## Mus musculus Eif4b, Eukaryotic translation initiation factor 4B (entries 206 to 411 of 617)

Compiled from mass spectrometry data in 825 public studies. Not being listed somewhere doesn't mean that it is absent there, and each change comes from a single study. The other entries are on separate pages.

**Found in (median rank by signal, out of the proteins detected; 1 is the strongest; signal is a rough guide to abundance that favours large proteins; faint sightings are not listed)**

- hippocampus	#940 of 4300 (42 studies, middle half 670 to 1300)
- circle of Willis	#910 of 4000 (1 study)
- B cells	#1100 of 6000 (3 studies, 930 to 1300)
- cornea	#490 of 1100 (1 study)
- morula	#710 of 2400 (4 studies, 470 to 1100)
- C2C12 myoblasts	#600 of 1700 (1 study)
- colon crypt stem cells	#580 of 1600 (1 study)
- small intestine epithelium	#950 of 4200 (2 studies, 780 to 1100)
- right atrium	#1100 of 5500 (2 studies)
- jejunum	#1200 of 6700 (2 studies, 620 to 1800)
- C2C12 myotubes	#900 of 3700 (4 studies, 380 to 1400)
- left atrium	#1100 of 5300 (2 studies, 1000 to 1100)
- visceral adipose tissue	#1200 of 6300 (2 studies, 370 to 2000)
- left ventricle	#1000 of 4800 (5 studies, 910 to 1100)
- colon secretory progenitor cells	#510 of 1100 (1 study)
- retina	#930 of 3800 (14 studies, middle half 550 to 1300)
- 4-cell embryo	#920 of 3600 (2 studies, 800 to 1000)
- skeletal muscle	#880 of 3300 (15 studies, middle half 570 to 1200)
- peritoneal mast cells	#1100 of 4700 (1 study)
- kidney	#1100 of 5200 (23 studies, middle half 710 to 1600)
- dentate gyrus granule cell layer	#960 of 3700 (1 study)
- frontal cortex	#1000 of 4200 (3 studies, 620 to 1100)
- colon absorptive progenitor cells	#640 of 1600 (1 study)
- inhibitory forebrain neurons	#980 of 3800 (1 study)
- thoracic aorta	#1400 of 7900 (1 study)
- bone marrow-derived macrophages (Mus musculus with Mycobacterium avium)	#740 of 2100 (1 study)
- Hepa 1-6 cells	#1300 of 6100 (2 studies, 1100 to 1400)
- preosteoclasts	#1200 of 5600 (1 study)
- olfactory bulb	#980 of 3600 (3 studies, 840 to 1200)
- back skin	#970 of 3600 (1 study)
- fetal liver HSPCs	#1000 of 3800 (1 study)
- cochlea	#630 of 1500 (1 study)
- glomerulus	#1100 of 4200 (5 studies, 280 to 1300)
- hippocampal CA pyramidal cell layer	#1000 of 3800 (1 study)
- colon epithelium (Mus musculus with Citrobacter rodentium)	#1300 of 6300 (1 study)
- spinal cord macrophages	#1500 of 8400 (1 study)
- calvaria	#1100 of 4600 (1 study)
- right ventricle	#1200 of 4800 (4 studies, 1100 to 1300)
- gastrocnemius muscle	#930 of 3100 (6 studies, 750 to 1200)
- spinal cord	#960 of 3300 (5 studies, 850 to 1200)
- alveolar macrophages	#1100 of 4000 (1 study)
- granulosa cells	#960 of 3200 (1 study)
- bone marrow-derived dendritic cells	#910 of 2900 (2 studies, 810 to 1000)
- subcutaneous white adipose tissue	#1300 of 6100 (3 studies, 760 to 1700)
- colon	#990 of 3300 (12 studies, middle half 660 to 1300)
- adipose tissue	#1400 of 6500 (1 study)
- gonadal white adipocytes	#1500 of 7600 (1 study)
- colon tuft cells	#500 of 830 (1 study)
- tail tendon	#850 of 2300 (1 study)
- heart	#1100 of 4000 (28 studies, middle half 870 to 1600)
- testis	#1300 of 5500 (8 studies, middle half 1100 to 1500)
- 8-cell embryo	#870 of 2400 (3 studies, 840 to 940)
- subcutaneous adipose tissue	#1400 of 6200 (2 studies, 510 to 2300)
- podocytes	#1300 of 5500 (2 studies, 1200 to 1500)
- hypothalamus	#1100 of 3900 (9 studies, middle half 900 to 1300)
- intestinal epithelial cells	#1500 of 7300 (1 study)
- brown adipose tissue	#1200 of 4600 (9 studies, middle half 1100 to 1800)
- glomerular endothelial cells	#1200 of 4000 (1 study)
- corpus callosum	#1300 of 5100 (2 studies, 830 to 1800)
- sciatic nerve	#1400 of 5500 (6 studies, 710 to 1500)
- round spermatids	#1500 of 6100 (2 studies, 1400 to 1600)
- kidney cortex	#770 of 1700 (2 studies, 380 to 1200)
- pericytes	#1300 of 5000 (1 study)
- dorsal root ganglion	#1700 of 7900 (3 studies, 1400 to 2600)
- brainstem	#1300 of 5000 (2 studies, 1100 to 1600)
- epididymal white adipose tissue	#1300 of 4800 (5 studies, 970 to 1800)
- full-grown oocytes	#1100 of 3200 (2 studies, 760 to 1400)
- ventral tegmental area	#1100 of 3200 (1 study)
- lung neutrophils	#1300 of 4000 (2 studies, 1100 to 1400)
- brain endothelial cells	#1300 of 4300 (5 studies, 860 to 2900)
- alveolar type 2 cells	#1200 of 3700 (1 study)
- microglia	#1500 of 5600 (10 studies, middle half 1100 to 1900)
- lymph node fibroblastic reticular cells	#1100 of 2800 (1 study)
- skin	#1000 of 2600 (4 studies, 750 to 1200)
- kidney tubules	#1600 of 6100 (2 studies, 1300 to 1800)
- cortex	#1000 of 2500 (5 studies, 390 to 2400)
- colon epithelial cells	#1400 of 4700 (5 studies, 430 to 2100)
- bone marrow-derived dendritic cells (Mus musculus with Murine coronavirus)	#1000 of 2600 (1 study)
- cortical thymic epithelial cells	#1100 of 2900 (1 study)
- colon enterocytes	#800 of 1500 (1 study)
- 1-cell embryo	#1000 of 2500 (1 study)
- macrophages	#1600 of 5500 (2 studies, 1300 to 1800)
- EpH4 cells	#910 of 1800 (1 study)
- peritoneal macrophages	#1800 of 6800 (1 study)
- activated T cells	#1000 of 2300 (1 study)
- T-cell blasts	#1400 of 4100 (1 study)
- cortical cultures (Mus musculus with Human alphaherpesvirus 1)	#1400 of 4100 (1 study)
- Hoxb8-derived macrophages	#1600 of 5100 (2 studies, 1100 to 2200)
- motor cortex	#1100 of 2100 (1 study)
- mesangial cells	#1400 of 3500 (1 study)
- liver endothelial cells	#1500 of 4100 (1 study)
- primary neurons	#2300 of 9200 (1 study)
- pulmonary artery smooth muscle cells	#1100 of 2200 (1 study)
- lens fiber cells	#1200 of 2300 (1 study)
- nucleus accumbens	#1100 of 1900 (3 studies, 780 to 1500)
- peripheral nerve	#1300 of 2900 (1 study)
- MIN6 cells	#1800 of 5600 (2 studies, 1400 to 2300)
- saliva	#1300 of 2700 (1 study)
- prostate	#1400 of 3100 (2 studies, 1300 to 1400)
- medial prefrontal cortex	#1200 of 2400 (1 study)
- triceps brachii muscle	#1100 of 2000 (1 study)
- cortical GFP-negative cells	#1800 of 4700 (1 study)
- caudate putamen	#990 of 1500 (1 study)
- ventral mesencephalon	#1000 of 1500 (1 study)
- Purkinje cells	#1400 of 2600 (1 study)
- 3T3-L1 adipocytes	#1400 of 3000 (1 study)
- Hoxb8-derived neutrophils	#1700 of 3900 (1 study)
- dorsal root ganglion macrophages	#1200 of 1900 (1 study)
- quadriceps muscle	#1600 of 3100 (3 studies, 850 to 1700)
- splenic red pulp macrophages	#2300 of 6400 (1 study)
- 2-cell embryo	#1400 of 2200 (1 study)
- blood plasma	#1500 of 2400 (1 study)
- oocytes and preimplantation embryos	#1500 of 2600 (1 study)
- lung fibroblasts	#2500 of 7100 (1 study)
- tibialis anterior muscle	#1500 of 2400 (2 studies, 1200 to 1800)
- cardiomyocytes	#2300 of 5800 (2 studies, 1100 to 3600)
- cerebral microvessels	#1500 of 2300 (1 study)
- cerebrospinal fluid	#1700 of 2800 (1 study)
- heart infarct border zone	#1800 of 2900 (1 study)
- sperm	#2500 of 4600 (2 studies, 2100 to 2800)
- mammary xenograft tumor (Homo sapiens with Mus musculus)	#3600 of 8100 (1 study)
- hippocampal graft (Homo sapiens with Mus musculus)	#3600 of 7600 (1 study)
- liver-recruited macrophages	#2900 of 4600 (1 study)
- astrocytes	#3800 of 6800 (2 studies, 3500 to 4100)

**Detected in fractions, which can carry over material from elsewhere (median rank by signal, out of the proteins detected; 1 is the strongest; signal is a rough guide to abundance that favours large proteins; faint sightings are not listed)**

- liver, post-nuclear supernatant	#100 of 3800 (1 study)
- brain, peptide fraction (molecular weight cut-off filtrate)	#45 of 630 (1 study)
- iKras PDAC cells, RNA-bound proteins (OOPS interface)	#100 of 2200 (1 study)
- blood plasma, extracellular vesicles	#88 of 1500 (1 study)
- iKras PDAC cells, OOPS organic phase	#130 of 2600 (1 study)
- hepatic stellate cells, cytosol	#180 of 3100 (1 study)
- MC38 cells, culture medium	#150 of 1800 (1 study)
- bone marrow-derived dendritic cells, phagosomes	#170 of 2300 (1 study)
- J774 macrophages, light membranes	#240 of 3100 (1 study)
- mesothelial cells, cytosol	#330 of 4200 (1 study)
- cytotoxic T cells, culture medium	#160 of 1000 (1 study)
- frontal cortex, synaptosomes	#300 of 3000 (1 study)
- bone marrow neutrophils, neutrophil extracellular traps	#380 of 4600 (1 study)
- pancreatic cancer cells, culture medium	#300 of 2800 (1 study)
- heart left ventricle, soluble fraction	#360 of 3800 (1 study)
- cancer-associated fibroblasts, culture medium	#350 of 3400 (1 study)
- retina outer nuclear layer, outer nuclear layer	#350 of 3200 (1 study)
- small intestinal epithelial cells, cytosol	#450 of 4900 (1 study)
- embryonic stem cells, cytosol	#380 of 3300 (1 study)
- MH-S cells, extracellular vesicles	#450 of 4300 (1 study)
- RAW264.7 cells, extracellular vesicles	#220 of 930 (1 study)
- retina, membranes	#470 of 4200 (1 study)
- bone marrow neutrophils, neutrophil extracellular traps (Mus musculus with SFTS virus)	#490 of 4200 (1 study)
- liver, nuclear extract	#650 of 6500 (1 study)
- 9091 pancreatic cancer cells, culture medium	#430 of 2700 (1 study)
- retina photoreceptor segments, photoreceptor segments	#450 of 3000 (1 study)
- C2C12 cells, cytoplasm	#730 of 6900 (1 study)
- kidney, nuclear extract	#740 of 7200 (1 study)
- skeletal muscle, cytosol	#340 of 1500 (1 study)
- bone marrow, cytoplasm	#810 of 7300 (1 study)
- cortical neuron neurites, neurites	#640 of 4500 (1 study)
- cerebral cortex, synaptoneurosomes	#900 of 8600 (1 study)
- astrocytes, culture medium	#570 of 3400 (1 study)
- hippocampus, synaptosomes	#690 of 5000 (3 studies, 680 to 2400)
- embryonic stem cells, nuclear extract	#510 of 2700 (1 study)
- inferior colliculus, synaptosome-enriched P2 fraction	#680 of 4700 (1 study)
- primary hepatocytes, culture medium	#540 of 2900 (1 study)
- bone marrow-derived macrophages, phagosomes	#490 of 2100 (1 study)
- gonadal white adipocytes, culture medium	#940 of 6900 (1 study)
- GT1-7 cells, mitochondria	#670 of 3400 (1 study)
- cerebral cortex, cytosol	#1000 of 8200 (1 study)
- liver, cytoplasm	#950 of 6600 (1 study)
- 8661 pancreatic cancer cells, culture medium	#600 of 2600 (1 study)
- E0771 LM2 cells, plasma membrane	#680 of 3300 (1 study)
- cortical cultures, culture medium (Mus musculus with Human alphaherpesvirus 1)	#600 of 2600 (1 study)
- liver, extracellular matrix	#630 of 2800 (1 study)
- cortical neuron soma, soma	#910 of 5800 (1 study)
- embryonic fibroblasts, chromatin gradient fraction 4	#530 of 1900 (1 study)
- GT1-7 cells, light organelle pellet	#720 of 3500 (1 study)
- embryonic stem cells, nucleus	#790 of 4200 (3 studies, 620 to 880)
- cortical neurons, membranes	#570 of 2100 (1 study)
- dental epithelium, nucleus	#560 of 2000 (1 study)
- stem cells, chromatin	#830 of 4300 (1 study)
- skeletal muscle, soluble fraction	#700 of 3100 (1 study)
- cortical cultures, culture medium	#640 of 2500 (1 study)
- hippocampus, cytosol	#1100 of 7800 (1 study)
- embryonic stem cells, chromatin	#950 of 5400 (2 studies, 500 to 1400)
- lung, nuclear extract	#1100 of 7400 (1 study)
- hepatic stellate cells, membranes	#850 of 3900 (1 study)
- brain microvessels, microvascular fragments	#1300 of 9100 (1 study)
- SCLC cells, extracellular vesicles	#670 of 2300 (1 study)
- brown adipocytes, mitochondria	#840 of 3200 (1 study)
- primary myoblasts, cytoplasm	#930 of 3800 (1 study)
- brain, nucleus	#880 of 3100 (1 study)
- striatum, synaptosomes	#1400 of 7800 (1 study)
- embryonic fibroblasts, membranes	#1000 of 3700 (1 study)
- mesothelial cells, membranes	#1400 of 6000 (1 study)
- brain, synaptoneurosomes	#1200 of 4300 (1 study)
- cerebral cortex, synaptosomes	#1500 of 6400 (2 studies, 650 to 2300)
- C2C12 cells, nucleus	#1500 of 5800 (1 study)
- bone marrow, membranes	#1900 of 8900 (1 study)

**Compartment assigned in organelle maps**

- cytosol	RAW264.7 cells

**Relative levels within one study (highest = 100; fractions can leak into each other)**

- spleen 100, cerebellum 67, telencephalon 67, liver 52, down to heart 27
- thymus 100, spleen 51, lung 31
- BV-2 cells 100, cultured microglia 64, microglia 40
- skeletal muscle 100, liver 95, small intestine 83, kidney 78, down to lung 32
- paw skin 100, dorsal root ganglion 68, sciatic nerve 66, dorsal spinal cord 48
- fractions of neural stem cells: cytosol 100, whole 61, nucleus 13
- fractions of 4T1 cells: large extracellular vesicles 100, blebbisomes 97, 2800 g pellet 87, small extracellular vesicles 62, down to motile vesicles 29

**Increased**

- LPS + IL-4 stimulation vs naive — primary B cells from mouse lymph nodes, activated in culture — 1.8-fold (n=3)
- activated vs naive — primary B cells from mouse lymph nodes — 1.8-fold (n=3)
- anti-CD40 + IL-4 (40 h) vs naive — B cells purified from lymph nodes of adult C57BL/6 mice — 1.6-fold (n=3)